**Mus musculus Thyn1 (Thymocyte nuclear protein 1)**

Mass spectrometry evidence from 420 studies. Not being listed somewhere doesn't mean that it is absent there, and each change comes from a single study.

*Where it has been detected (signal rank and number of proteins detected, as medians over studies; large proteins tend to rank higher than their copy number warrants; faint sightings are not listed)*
intestinal crypts: #330 of 4100 (1 study)
immortalized macrophages: #640 of 4900 (1 study)
neural retina: #830 of 6200 (2 studies, 800 to 860)
hepatoma cells: #990 of 8600 (1 study)
round spermatids: #910 of 6100 (2 studies, 620 to 1200)
cortical astrocytes: #940 of 6500 (1 study)
NSC-34 cells: #1200 of 6300 (1 study)
forebrain excitatory neurons: #1000 of 4700 (1 study)
pancreatic cancer organoids: #1100 of 5100 (1 study)
muscle stem cells: #1200 of 5900 (2 studies, 1000 to 1400)
cortex: #1300 of 6700 (1 study)
lymph node T cells: #1400 of 7000 (1 study)
cone photoreceptors: #570 of 1100 (1 study)
forebrain: #1500 of 7600 (1 study)
hematopoietic progenitor cells: #1400 of 6600 (1 study)
spinal cord stem cell cultures: #1300 of 4900 (1 study)
T cells: #1400 of 6100 (3 studies, 1200 to 2300)
retina: #1100 of 3800 (14 studies, middle half 960 to 1300)
LLC cells: #1400 of 5500 (1 study)
CD4+ T cells: #1500 of 6100 (9 studies, middle half 1100 to 1900)
B16 cells: #1400 of 5600 (1 study)
intestinal epithelial cells: #1600 of 7300 (1 study)
testis: #1500 of 6600 (6 studies, 52 to 2000)
Hoxb8-FL cells: #980 of 2600 (1 study)
fibroblasts: #1800 of 7900 (1 study)
podocytes: #1500 of 5500 (2 studies, 1200 to 1800)
rod photoreceptors: #660 of 1100 (1 study)
N9 microglia: #1600 of 6300 (1 study)
naive CD4+ T cells: #1300 of 3800 (3 studies, 920 to 1800)
spinal cord neural stem cells: #1500 of 5400 (1 study)
natural killer cells: #1400 of 4600 (2 studies, 1200 to 1700)
IMG microglial cells: #1900 of 7700 (2 studies)
activated splenocytes: #1500 of 5000 (1 study)
ovary: #1800 of 6900 (2 studies, 1400 to 2200)
glomerulus: #1900 of 7400 (2 studies, 850 to 3000)
RAW264.7 cells (Mus musculus with Streptococcus suis): #1200 of 2800 (1 study)
cerebellum: #1800 of 5700 (6 studies, 1400 to 3900)
pancreatic cancer cells: #2000 of 7100 (1 study)
colon epithelium (Mus musculus with Citrobacter rodentium): #1900 of 6300 (1 study)
dentate gyrus granule cell layer: #1400 of 3700 (1 study)
leukemia stem cells: #1800 of 6100 (2 studies, 1200 to 2400)
CD8+ T cells: #1900 of 6600 (13 studies, middle half 1600 to 2300)
kidney glomerulus: #2300 of 8800 (1 study)
skin fibroblasts: #1800 of 5400 (1 study)
microglia: #1900 of 6100 (8 studies, middle half 1600 to 2700)
blood progenitor cells: #2200 of 8300 (1 study)
lung fibroblasts: #2100 of 7100 (1 study)
pluripotent stem cells: #2100 of 7000 (1 study)
Th17 cells: #1700 of 4600 (2 studies, 1400 to 2100)
KPK cells: #1600 of 3700 (1 study)
B16-F10 cells: #2200 of 7400 (1 study)
Th2 cells: #2200 of 7200 (2 studies, 2000 to 2400)
AML cells: #2000 of 5600 (1 study)
RAW264.7 cells: #1900 of 5100 (4 studies, 1600 to 2100)
Pfa1 cells: #1700 of 4100 (1 study)
peritoneal mast cells: #1800 of 4700 (1 study)
Neuro-2a cells: #2200 of 6900 (3 studies, 1900 to 4200)
intestine: #2400 of 7800 (2 studies, 1700 to 3100)
cortical neurons: #2100 of 6000 (5 studies, 1500 to 3300)
colon epithelial cells: #2400 of 7300 (2 studies, 1700 to 3000)
muscle: #1600 of 3500 (1 study)
preMegE bone marrow progenitors: #1800 of 4200 (1 study)
quadriceps muscle: #1600 of 3100 (1 study)
KP-1 cells: #1700 of 3600 (1 study)
spermatocytes: #2400 of 7000 (1 study)
peritoneal exudate cells: #2000 of 4700 (1 study)
peripheral nerve: #1500 of 2900 (1 study)
lung tumor: #2100 of 5500 (1 study)
astrocytes: #2400 of 6800 (2 studies, 2300 to 2400)
glomeruli: #2800 of 9700 (1 study)
immortalized bone marrow-derived macrophages: #1900 of 4400 (5 studies, 1200 to 2800)
BV-2 cells: #2300 of 6200 (3 studies, 1100 to 3000)
BMA3.1A7 cells: #2200 of 5500 (1 study)
naive CD8+ T cells: #2000 of 4700 (2 studies, 1500 to 2500)
spleen: #2700 of 8100 (7 studies, 1300 to 4400)
somites: #2600 of 7500 (1 study)
J774A.1 cells: #2300 of 5900 (1 study)
spermatogonia: #2300 of 5900 (2 studies, 2000 to 2600)
anterior presomitic mesoderm: #2600 of 7500 (1 study)
spleen T cells: #1800 of 3300 (1 study)
sublingual gland: #1900 of 3900 (1 study)
embryonic stem cells: #2300 of 5300 (20 studies, middle half 1900 to 2700)
posterior presomitic mesoderm: #2700 of 7400 (1 study)
neuroblastoma tumor: #2900 of 8200 (2 studies, 2300 to 3500)
E0771 cells: #2400 of 6000 (1 study)
cultured microglia: #2700 of 7000 (1 study)
pancreatic islets: #2700 of 7200 (4 studies, 2300 to 3800)
Paneth cells (Mus musculus with Salmonella enterica): #2200 of 4600 (1 study)
olfactory bulb: #2300 of 5200 (2 studies, 2100 to 2500)
stomach: #2900 of 8000 (2 studies, 2300 to 3500)
spinal cord macrophages: #3000 of 8400 (1 study)
preosteoclasts: #2400 of 5600 (1 study)
macrophages: #2400 of 5500 (2 studies)
thymus: #2900 of 7900 (2 studies, 2700 to 3100)
Hoxb8-derived macrophages: #2400 of 5100 (2 studies, 2200 to 2600)
Paneth cells: #2200 of 4600 (1 study)
marginal zone B cells: #2300 of 4900 (1 study)
splenic marginal zone B cells: #2300 of 4900 (1 study)
thoracic aorta: #3000 of 7900 (1 study)
Ba/F3 cells: #2400 of 5300 (2 studies, 2200 to 2600)
tenocytes: #2700 of 6200 (1 study)
peritoneal macrophages: #2800 of 6800 (1 study)
skeletal muscle: #2700 of 6500 (3 studies, 2200 to 3100)
calvarial osteoblasts: #2400 of 4800 (1 study)
induced regulatory T cells: #2100 of 3800 (1 study)
primary neurons: #3300 of 9200 (1 study)
pancreatic epithelial cells: #2500 of 5400 (1 study)
neural progenitor cells: #2300 of 4600 (2 studies, 1600 to 3000)
cancer-associated fibroblasts: #2500 of 5500 (1 study)
muscle-tendon junction: #2000 of 3400 (1 study)
mesangial cells: #2000 of 3500 (1 study)
Hoxb8 progenitor cells: #2400 of 4800 (1 study)
neural stem cells: #2700 of 6200 (2 studies, 2200 to 3300)
cortical GFP-negative cells: #2200 of 3900 (2 studies, 1900 to 2500)
muscle satellite cells: #1800 of 2700 (1 study)
preCFU-E bone marrow progenitors: #2300 of 4400 (1 study)
γδT17 cells: #2700 of 6100 (1 study)
brain endothelial cells: #2800 of 6400 (2 studies, 2200 to 3400)
hippocampus: #2700 of 5800 (16 studies, middle half 2000 to 3100)
ML-1 cells: #3000 of 7000 (1 study)
CGR8 cells: #2800 of 6000 (1 study)
pancreas: #3100 of 7400 (2 studies, 3000 to 3200)
reprogrammed hepatocytes: #2200 of 3800 (1 study)
cortical cultures (Mus musculus with Human alphaherpesvirus 1): #2300 of 4100 (1 study)
kidney: #3000 of 6700 (10 studies, middle half 2700 to 3400)
primary myoblasts: #2600 of 5000 (2 studies, 2400 to 2800)
embryo: #2700 of 5400 (2 studies, 2400 to 3000)
cultured hippocampal neurons: #2400 of 4400 (1 study)
adipose tissue: #2900 of 6500 (1 study)
pelvis: #2900 of 6100 (1 study)
mIMCD-3 cells: #2600 of 5100 (2 studies, 2400 to 2800)
colon: #3300 of 8200 (4 studies, 2100 to 3700)
GT1-7 cells: #2200 of 3700 (1 study)
alveolar type 2 cells: #2300 of 3700 (1 study)
liver: #2900 of 5900 (41 studies, middle half 2500 to 3600)
embryonic fibroblasts: #3100 of 6700 (15 studies, middle half 1700 to 3200)
tendon: #2300 of 3600 (1 study)
hypothalamus: #3100 of 6700 (4 studies, 1600 to 4100)
submandibular gland: #2300 of 3900 (1 study)
lineage-negative bone marrow cells: #2400 of 4000 (1 study)
cortical cultures: #2400 of 4200 (1 study)
Hepa 1-6 cells: #3300 of 7800 (1 study)
LM3 cells: #2900 of 5800 (1 study)
blood myeloid cells: #2900 of 6000 (1 study)
intestinal organoids: #2800 of 5300 (2 studies, 2500 to 3000)
kidney medullary cells: #2500 of 4200 (1 study)
epididymal white adipose tissue: #2500 of 4400 (1 study)
bone marrow inflammatory monocytes: #3100 of 6700 (1 study)
NCU10K cells: #2300 of 3600 (1 study)
femur: #3000 of 6200 (1 study)
cardiomyocytes: #2900 of 5800 (2 studies, 2900 to 3000)
embryonic cerebral cortex: #3000 of 6200 (2 studies, 3000 to 3100)
left atrium: #2800 of 5300 (2 studies, 2200 to 3400)
hippocampal CA pyramidal cell layer: #2400 of 3800 (1 study)
CLU177 cells: #2500 of 4100 (1 study)
MH22a cells: #3100 of 6300 (1 study)
head: #3000 of 5800 (1 study)
mast cells: #3200 of 6600 (1 study)
diaphragm: #3000 of 6100 (1 study)
T-cell blasts: #2500 of 4100 (1 study)
brown adipose tissue: #3000 of 6000 (5 studies, 2200 to 4900)
cytotoxic T cells: #3200 of 6600 (5 studies, 3100 to 3300)
heart: #2700 of 4600 (6 studies, 1800 to 3300)
glomerular endothelial cells: #2500 of 4000 (1 study)
prefrontal cortex: #3100 of 6200 (3 studies, 2900 to 3900)
right ventricle: #2800 of 4800 (2 studies, 2400 to 3200)
right atrium: #3000 of 5500 (2 studies, 2400 to 3600)
aorta: #2700 of 4600 (2 studies, 2500 to 3000)
bone marrow pro/pre-B cells: #2600 of 4200 (1 study)
dorsal root ganglion: #3800 of 8800 (2 studies, 3500 to 4200)
lung: #3100 of 5800 (13 studies, middle half 2300 to 3500)
left ventricle: #2900 of 5000 (2 studies, 2400 to 3400)
brain: #3400 of 6700 (17 studies, middle half 2900 to 3800)
hepatocytes: #3300 of 6600 (3 studies, 2000 to 4200)
cerebral cortex: #3400 of 6700 (6 studies, 2000 to 4700)
splenic red pulp macrophages: #3300 of 6400 (1 study)
C2C12 cells: #3600 of 7200 (1 study)
bone marrow-derived macrophages: #3300 of 6300 (6 studies, 2300 to 4400)
heart left ventricle: #2900 of 4700 (2 studies)
small intestine epithelium: #2900 of 4900 (1 study)
thalamus: #4000 of 8800 (1 study)
forearm bone: #3400 of 6400 (1 study)
striatum: #3400 of 6500 (5 studies, 2700 to 4500)
small cell lung cancer cells: #3200 of 5700 (1 study)
liver sinusoidal endothelial cells: #3500 of 6500 (1 study)
hippocampal neurons: #3700 of 7300 (2 studies, 2600 to 4800)
liver-recruited macrophages: #3000 of 4600 (1 study)
visceral adipose tissue: #3500 of 6300 (2 studies, 2200 to 4900)
bone marrow neutrophils: #2900 of 4200 (1 study)
spleen B cells: #3500 of 5900 (2 studies, 3200 to 3700)
small intestine: #3500 of 6000 (2 studies, 3100 to 3900)
embryo head: #3900 of 7400 (1 study)
neocortex: #3300 of 5100 (1 study)
bEnd.3 cells: #3500 of 5600 (1 study)
sciatic nerve: #3800 of 6400 (5 studies, 1700 to 4600)
cardiac outflow tract: #3700 of 6200 (1 study)
subcutaneous adipose tissue: #3700 of 6200 (2 studies, 2500 to 4900)
retinal progenitor cells: #3300 of 4700 (1 study)
lung adenocarcinoma cells: #3500 of 5500 (1 study)
midbrain: #3400 of 5100 (1 study)
NIH-3T3 cells: #3900 of 6800 (3 studies, 2900 to 4000)
MII oocytes: #3500 of 5200 (2 studies, 3300 to 3700)
gastruloids: #3600 of 5500 (1 study)
activated B cells: #4300 of 7800 (2 studies, 4200 to 4500)
nucleus accumbens: #3700 of 5400 (1 study)
large intestine: #4300 of 7300 (1 study)
MIN6 cells: #4700 of 8300 (1 study)
distal colon: #4000 of 6000 (1 study)
B cells: #4300 of 6800 (2 studies, 3500 to 5100)
gonadal white adipocytes: #4600 of 7600 (1 study)
ileum: #4200 of 6100 (1 study)

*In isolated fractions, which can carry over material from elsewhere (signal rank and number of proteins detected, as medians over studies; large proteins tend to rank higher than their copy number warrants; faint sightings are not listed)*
embryonic fibroblasts, chromatin gradient fraction 4: #390 of 1900 (1 study)
pachytene/diplotene/diakinesis spermatocytes, chromatin: #480 of 2000 (1 study)
brain, pericentric heterochromatin: #730 of 2800 (1 study)
kidney, nuclear extract: #1400 of 7200 (1 study)
bone marrow, cytoplasm: #1400 of 7300 (1 study)
liver, nuclear extract: #1400 of 6500 (1 study)
brain microvessels, microvascular fragments: #1800 of 9100 (1 study)

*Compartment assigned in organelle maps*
nucleus: liver
nuclear chromatin: E14TG2a cells
chromatin: E14TG2a cells

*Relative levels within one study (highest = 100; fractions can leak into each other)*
podocytes 100, mesangial cells 72, glomerular endothelial cells 49
microglia 100, cultured microglia 19, BV-2 cells 17
cerebellum 100, olfactory bulb 55, septum 51, hippocampus 40, down to frontal cortex 35
rod photoreceptors 100, cone photoreceptors 98, retina 48

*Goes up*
primary B cells from mouse lymph nodes, activated in culture | rapamycin vs no rapamycin, both with anti-IgM + anti-CD40 + IL-4 | 1.6-fold (n=3)
in vitro activated cytotoxic T lymphocytes from mouse, maintained in IL-2 | Usp30 knockout vs wild type, IL-2 maintained | 1.5-fold (n=4)
immortalized mouse embryonic fibroblasts | Clpp knockout plus Lonp1 knockdown vs control | 1.6-fold (n=3)
mouse embryonic stem cell-derived gastruloids | 96 h vs 0 h | 1.8-fold (n=3)
mouse embryonic stem cell-derived gastruloids | 120 h vs 0 h | 1.7-fold (n=3)
mouse embryonic stem cell-derived gastruloids | 48 h vs 0 h | 1.6-fold (n=3)
heart tissue of mice | heterozygous Chchd10 mutant knock-in vs wild type | 1.4-fold (n=4)
heart tissue of mice | Barth syndrome model vs wild type, both given solvent | 5.7-fold (n=3)
allograft tumors of mouse melanoma cells grown in C57BL/6 mice | Ndufs4 knockout vs non-targeting control | 2.3-fold (n=4)

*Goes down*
primary B cells from mouse lymph nodes, activated in culture | LPS + IL-4 stimulation vs naive | 2.1-fold (n=3)
B cells purified from lymph nodes of adult C57BL/6 mice | anti-CD40 + IL-4 (40 h) vs naive | 1.9-fold (n=3)
B cells purified from lymph nodes of adult C57BL/6 mice | anti-IgM + anti-CD40 + IL-4 (40 h) vs naive | 1.6-fold (n=3)
B cells purified from lymph nodes of adult C57BL/6 mice | anti-IgM + IL-4 (40 h) vs naive | 1.8-fold (n=3)
cytoplasmic fraction of bone marrow cells from INR leukemic mice co-cultured with bone marrow endothelial cells | Compound 27 Elovl1 inhibitor (5 days) vs vehicle | 1.9-fold (n=3)
CD8+ T cells from wild-type mice | CD3/CD28 stimulation for 48 h vs not stimulated, Foxk1 knockout | 2.2-fold (n=4)
EpCAM+ colonic epithelial cells sorted from distal colon of C57BL/6 mice | wild-type C. rodentium-attached cells (6 dpi) vs uninfected | 1.7-fold (n=3)
EpCAM+ colonic epithelial cells sorted from distal colon of C57BL/6 mice | CRM12 C. rodentium-attached cells (6 dpi) vs uninfected | 1.4-fold (n=3)
mouse embryonic stem cell lines cultured in 2i medium without feeders | NOD vs B6 strain background | 1.6-fold (n=9)
ZFP143-FKBP knock-in E14 mouse embryonic stem cells | dTAG-V1 (24 h) vs DMSO | 1.7-fold (n=4)
inguinal white adipose tissue of adult male C57BL/6J mice | high-fat diet-induced obesity vs chow-fed control | quantified only in chow control (n=5)
quiescent primary lung fibroblasts from mice, grown to confluence in culture | 450 mOsm/l medium vs 350 mOsm/l control, both at 37 °C | 1.4-fold (n=2)
mouse MBEC4 brain microvascular endothelial cells | GCN2iB vs DMSO, in normal arginine medium | 1.5-fold (n=3)
mouse embryonic fibroblast (MEF) cells | osmotic stress (sucrose 450 mosm/L, 24 h) vs control medium, both mock transfected | 1.9-fold (n=5)
pancreatic islets of female mice | beta-cell Vps41 knockout vs floxed control | 1.6-fold (n=3)

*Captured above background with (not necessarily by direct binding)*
streptavidin pull-downs of EdU-labelled DNA-bound proteins from murine polyomavirus-infected C57 mouse embryonic fibroblasts | EdU pulse vs DMSO control, harvested immediately | 6.4-fold (n=5)
nucleic acid affinity pull-downs from lysates of mouse RAW 264.7 macrophages | double-stranded ISD vs single-stranded ISD DNA | 22-fold (n=4)

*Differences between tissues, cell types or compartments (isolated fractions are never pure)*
Mus musculus | cerebellum vs frontal cortex | 2.6-fold higher (n=8)
Mus musculus | GFP-positive interneurons vs GFP-negative cells, both from sham mice | 1.7-fold lower (n=6)
Mus musculus | dentate gyrus granule cells vs CA pyramidal cells | 2.6-fold higher (n=2)
FACS-sorted cells from mouse embryonic stem cell-derived gastruloids | BFP-positive vs reporter-negative cells | 1.5-fold lower (n=3)
Mus musculus | kidney vs brain | 1.3-fold lower (n=2)
Mus musculus | liver vs brain | 1.4-fold lower (n=2)
mouse neural stem cells | nucleus vs whole cell input | 1.5-fold higher (n=4)
Mus musculus | podocytes vs endothelial cells | 1.9-fold higher (n=5)
Mus musculus | outer nuclear layer vs photoreceptor segments, in control mice | 5.4-fold higher (n=6)